F6V5H1 Ig-like domain-containing protein, Equus caballus

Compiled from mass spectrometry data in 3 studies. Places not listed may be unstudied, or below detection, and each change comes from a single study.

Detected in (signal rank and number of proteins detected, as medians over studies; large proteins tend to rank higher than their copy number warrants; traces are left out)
- blood plasma | #46 of 91 (1 study)
- synovial fluid | #110 of 420 (2 studies, 42 to 180)
- uterine fluid | #150 of 360 (1 study)